# TMEM141 (Transmembrane protein 141), Homo sapiens

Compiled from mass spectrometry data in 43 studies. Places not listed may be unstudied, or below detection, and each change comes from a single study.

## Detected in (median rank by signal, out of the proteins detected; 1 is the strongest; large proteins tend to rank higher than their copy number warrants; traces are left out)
- iPSC-derived cardioids; #1900 of 4600 (1 study)
- LNCaP AI cells; #2400 of 6700 (1 study)
- prostate tumor orthograft (Homo sapiens with Mus musculus); #1700 of 3000 (1 study)
- hepatocytes; #2400 of 5100 (1 study)
- A549 cells (Homo sapiens with Influenza A virus); #3300 of 8600 (1 study)
- intestinal epithelial cell monolayers; #2800 of 5500 (1 study)
- HCT116 cells; #3500 of 8100 (2 studies, 1500 to 5500)
- pancreatic duct-like organoids; #2600 of 4200 (1 study)
- SK-MEL-28 cells; #4200 of 11000 (1 study)
- intestinal organoid monolayers (Homo sapiens with microbial community); #3400 of 6300 (1 study)
- granulosa cells; #2900 of 4600 (1 study)
- enteroids; #3400 of 6300 (1 study)
- liver; #3400 of 5800 (2 studies, 3000 to 3700)
- T47D cells; #3800 of 6900 (1 study)
- jejunal enteroids; #3900 of 6700 (1 study)
- iPSC-derived cardiomyocytes; #3900 of 6500 (1 study)
- glioblastoma cells; #4200 of 7200 (1 study)
- Huh7 cells (Homo sapiens with SARS coronavirus); #4100 of 6500 (1 study)
- valve interstitial cells; #4500 of 7600 (1 study)
- proximal tubular epithelial cells; #4200 of 6400 (1 study)
- 1321N1 cells; #5600 of 11000 (1 study)
- Huh7 cells; #4500 of 7100 (4 studies, 1500 to 5200)
- Jurkat cells; #4400 of 6500 (1 study)
- Huh7 cells (Homo sapiens with MERS coronavirus); #4600 of 6900 (1 study)
- LS1034 cells; #4900 of 7900 (1 study)
- MDA-MB-231 cells; #4700 of 7000 (1 study)
- PANC-1 cells; #5200 of 8400 (1 study)
- HEK293 cells; #5300 of 8300 (2 studies, 4600 to 5900)
- A375 cells; #5500 of 9000 (1 study)
- HaCaT cells; #5600 of 9000 (2 studies, 5400 to 5800)
- SW480 cells; #5600 of 8500 (1 study)
- colorectal tumor; #6100 of 10000 (1 study)
- induced pluripotent stem cells; #5800 of 8700 (2 studies, 5100 to 6400)
- embryoid bodies; #6300 of 9500 (1 study)

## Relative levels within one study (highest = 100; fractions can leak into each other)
- prostate cancer cell lines 100, esophagus cancer cell lines 75, upper aerodigestive tract cancer cell lines 69, soft tissue cancer cell lines 60, down to haematopoietic and lymphoid cancer cell lines 22
- SK-BR-3 cells 100, MCF7 cells 79, LCC2 cells 70, HCC1937 cells 61, down to BT-549 cells 44
- T47D cells 100, HCC1419 cells 83, MCF7 cells 65, HCC1143 cells 62, down to CAL-51 cells 48
- hepatocytes 100, liver sinusoidal endothelial cells 3

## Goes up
- human HEK293T cells; chronic heat stress 39 °C for 4 days vs 37 °C, wild type: 2.5x (n=3)
- human Ff-I01 iPSCs differentiated into hepatocyte-like cells in 2D culture; day 7 of differentiation vs day 0 iPSCs: 3.6x (n=3)
- human Ff-I01 iPSCs differentiated into hepatocyte-like cells in 2D culture; day 9 of differentiation vs day 0 iPSCs: 4.3x (n=3)
- human Ff-I01 iPSCs differentiated into hepatocyte-like cells in 2D culture; day 11 of differentiation vs day 0 iPSCs: 7.3x (n=3)
- human Ff-I01 iPSCs differentiated into hepatocyte-like cells in 2D culture; day 13 of differentiation vs day 0 iPSCs: 9x (n=3); this study has 2 more such comparisons
- human MCF7 breast cancer cells; tamoxifen-resistant (TAMR) cells with 4-hydroxytamoxifen vs parental cells in normal medium: 3.5x (n=3)
- in vitro differentiated human SGBS adipocytes; rosiglitazone vs DMSO (8 days): 1.7x (n=3)

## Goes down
- mitoplasts from human HEK293 cells; ATPAF1, ATPAF2 and FMC1 triple knockout vs wild type: 1.6x (n=2)
- human HEK293T cells; chronic heat stress 39 °C for 1 day vs 37 °C, wild type: 1.7x (n=3)
- human HEK293T cells; chronic heat stress 39 °C for 4 days vs 37 °C, Hsp90α knockout: 1.6x (n=3)
- human HT-1080 fibrosarcoma cells; elesclomol with CuCl2 vs vehicle (DMSO): 1.4x (n=3)
- human Huh7 hepatoma cells; 10 mM FAC with copper vs untreated: 1.6x (n=4)
- human MM.1S multiple myeloma cells; palbociclib (24 h) vs DMSO: 1.4x (n=2)
- human U251 glioblastoma cells under continuous temozolomide treatment; temozolomide for 6 days vs untreated: quantified only in Day 0 (n=5)

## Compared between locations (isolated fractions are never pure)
- Homo sapiens; liver sinusoidal endothelial cells vs hepatocytes: 35x lower (n=3)